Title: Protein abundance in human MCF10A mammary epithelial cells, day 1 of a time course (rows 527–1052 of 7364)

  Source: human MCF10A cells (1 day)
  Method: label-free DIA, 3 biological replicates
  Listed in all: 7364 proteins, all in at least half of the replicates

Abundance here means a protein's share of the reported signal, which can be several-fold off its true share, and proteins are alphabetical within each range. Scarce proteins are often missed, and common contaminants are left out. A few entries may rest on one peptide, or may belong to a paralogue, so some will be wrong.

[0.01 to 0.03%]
  A0A1W2PNV4, Actin-related protein 2/3 complex subunit 1A
  AARS1
  ABCB6
  ABCF1
  ABCF2
  ACAT1
  ACAT2
  ACO1
  ACSL3
  ACSL4
  ACTA2
  ACTR1A
  ADAR
  ADH5
  ADSS2
  AIFM1
  AIMP1
  AIMP2
  AK1
  AK2
  AK4
  AKR1A1
  AKR1B1
  AKR1C2
  ALDH16A1
  ALDH1A3
  ALDH7A1
  ALDH9A1
  ALDOC
  ALYREF
  ANP32B
  ANXA11
  ANXA4
  ANXA7
  AP1B1
  APEH
  API5
  APMAP
  ARF4
  ARHGAP1
  ARPC3
  ARPC5
  ASCC3
  ASNS
  ASS1
  ATAD3A
  ATL3
  ATP1B3
  ATP5F1C
  ATP5F1D
  ATP5ME
  ATP5MF-PTCD1
  ATP5MG
  ATP5PB
  ATP5PD
  ATP5PF
  ATP6V1A
  ATP6V1B2
  ATXN2L
  BAG3
  BAG6
  BAIAP2
  BANF1
  BASP1
  BCAP31
  BCCIP
  BLVRA
  BOLA2
  BOP1
  BRIX1
  BUB3
  BZW1
  CAB39
  CALD1
  CAPG
  CAPZA2
  CAPZB
  CARS1
  CAST
  CAV1
  CBX3
  CCAR2
  CD44
  CDC37
  CDC42
  CDK1
  CHD4
  CKAP5
  CKMT1A
  CLIC4
  CLPX
  CLTB
  CLUH
  CMBL
  CMPK1
  CNN2
  CNOT1
  COLGALT1
  COPE
  COPS2
  CORO1C
  COX4I1
  COX5A
  COX5B
  CPNE3
  CPT1A
  CRYBG1
  CSNK1A1
  CSNK2A1
  CSTB
  CTNNB1
  CTPS1
  CTSC
  CUL4B
  CYB5R3
  CYC1
  CYCS
  CYFIP1
  CYRIB
  DBN1
  DCTN1
  DCTN2
  DDT
  DDX18
  DDX42
  DDX46
  DDX50
  DDX6
  DECR1
  DHX30
  DIS3
  DLAT
  DLD
  DLST
  DNAJA1
  DNAJC3
  DNM1L
  DNM2
  DPP3
  DPYSL2
  DSG2
  DST
  DSTN
  DYNC1I2
  EBNA1BP2
  ECHS1
  ECPAS
  EDC4
  EEA1
  EFHD2
  EHD2
  EHD4
  EIF2A
  EIF2S2
  EIF3F
  EIF3G
  EIF3H
  EIF3I
  EIF3J
  EIF3M
  EIF4B
  EIF5
  EIF5B
  ELAVL1
  EMC1
  EPHX1
  EPS8L2
  ERH
  ERP29
  ERP44
  ESD
  ETFA
  ETFB
  FAM120A
  FAM83H
  FARSA
  FARSB
  FBL
  FDFT1
  FKBP15
  FKBP3
  FLII
  FN3KRP
  FUBP3
  FUS
  FXR1
  GBP1
  GEMIN5
  GFM1
  GFPT1
  GFUS
  GGH
  GLO1
  GLS
  GLUD2
  GNL3
  GPD2
  GPX1
  GRPEL1
  GRSF1
  GSPT1
  GTF2I
  GTPBP4
  H1-4
  H2AZ1/H2AZ2
  H3-7
  HEATR1
  HM13
  HMOX2
  HNRNPA0
  HNRNPF
  HNRNPH3
  HPCAL1
  HSD17B10
  HSP90AB2P
  HSP90AB4P
  HSPA1L
  HSPA4L
  HUWE1
  IDE
  IDH3A
  IMMT
  IMPDH1
  INF2
  IPO4
  IPO9
  ITGA2
  ITGA3
  JPT2
  KHDRBS1
  KIAA0319L
  KLC1
  KYNU
  LAD1
  LAMA3
  LAMC2
  LAP3
  LETM1
  LIMA1
  LMAN1
  LMNB1
  LMNB2
  LONP1
  LRRC47
  LYAR
  MACROH2A2
  MAP2K1
  MAP2K2
  MAP4K4
  MAPK1
  MAPRE1
  MARS1
  MAT2B
  MCM2
  MCM3
  MCM4
  MCM5
  MCM6
  MCM7
  ME1
  ME2
  MGA
  MGST1
  MKI67
  MOGS
  MRE11
  MRPL12
  MRPL3
  MRTO4
  MT-CO2
  MTA2
  MTDH
  MYH10
  MYH14
  MYO1C
  NAA15
  NANS
  NAP1L4
  NASP
  NAT10
  NAXE
  NDUFS1
  NDUFS2
  NEDD8
  NHERF1
  NME4
  NNMT
  NNT
  NOMO3/NOMO2
  NOP2
  NOP56
  NOP58
  NSDHL
  NSFL1C
  NT5E
  NUDCD1
  NUMA1
  NUP155
  NUP205
  NUP93
  OGDH
  OTUB1
  PABPC4
  PAFAH1B2
  PAK2
  PC
  PCMT1
  PDCD11
  PDCD6
  PDHA1
  PDHB
  PDLIM1
  PDLIM5
  PDLIM7
  PDS5A
  PDXK
  PES1
  PFDN2
  PFDN5
  PFKM
  PGLS
  PGM1
  PGM2
  PITPNB
  PITRM1
  PKP3
  PLOD1
  PLOD2
  PLOD3
  PMPCB
  PNPT1
  POP1
  POR
  PPID
  PPP1R13L
  PPP1R14B
  PPP2CB
  PPP2R2A
  PREP
  PRKCSH
  PRMT5
  PRPF19
  PRPF4
  PRR5-ARHGAP8
  PRRC2C
  PSAT1
  PSMA2
  PSMA3
  PSMA4
  PSMA5
  PSMA6
  PSMB1
  PSMB2
  PSMB3
  PSMB4
  PSMB5
  PSMB6
  PSMB7
  PSMC4
  PSMC6
  PSMD14
  PSMD4
  PSMD6
  PSMD7
  PSMD8
  PSME1
  PSME2
  PSMF1
  PTPN1
  PTPN11
  RAB10
  RAB14
  RAB18
  RAB1A
  RAB2A
  RAB5C
  RAC1
  RANBP2
  RAP1B
  RBM14
  RCC1
  RCC2
  RCN1
  RECQL
  RHOA
  RNH1
  RPL30
  RPL39/RPL39P5
  RPS27
  RPS27L
  RRP12
  RSU1
  RTRAF
  SACM1L
  SAR1B
  SARNP
  SARS1
  SBDS
  SCP2
  SDHA
  SDHB
  SDSL
  SEC13
  SEC23B
  SEC24C
  SEC61G
  SEPTIN2
  SEPTIN7
  SF1
  SF3A1
  SF3A3
  SFXN1
  SH3KBP1
  SKP1
  SLC1A5
  SLC25A11
  SLC25A13
  SLC25A24
  SLC26A6
  SLC4A1AP
  SLK
  SMARCA5
  SMC2
  SMC3
  SNRNP40
  SNRNP70
  SNRPA
  SNRPA1
  SNRPB/SNRPN
  SNRPD1
  SNRPD2
  SNRPD3
  SNRPE
  SNRPGP15/SNRPG
  SNX3
  SOD1
  SORD
  SRI
  SRM
  SRP14
  SRP68
  SRPRA
  SRSF2
  SRSF4
  SRSF7
  SSBP1
  SSR1
  SSR4
  SSRP1
  STAT1
  STAU1
  STK24
  STMN1
  STOML2
  STRAP
  STT3A
  SUCLG2
  SUGT1
  TAF15
  TCERG1
  TFG
  TGFBI
  TJP1
  TJP2
  TMED10
  TMED2
  TMED9
  TMEM33
  TMOD3
  TMPO
  TMSB4X
  TNC
  TNKS1BP1
  TNPO1
  TNS4
  TOMM22
  TOMM40
  TOMM70
  TOP2B
  TPD52L2
  TPP2
  TRA2B
  TREML2
  TRIM25
  TRIM29
  TSN
  TTLL12
  TUBB2B
  TUBB4A
  TWF1
  TWF2
  TXNDC17
  TXNL1
  TXNRD1
  U2AF2
  UBA6
  UBAP2L
  UBE2I
  UBE2K
  UBE4B
  UBR4
  UCHL3
  UCHL5
  UGGT1
  UMPS
  UNC45A
  UPF1
  UQCRFS1
  USO1
  USP14
  USP5
  USP7
  USP9X
  VAPA
  VAT1
  VDAC3
  VPS26A
  VPS35
  VPS4B
  WARS1
  WBP4
  WDR36
  XRN2
  YBX3
  YWHAH
  ZNF598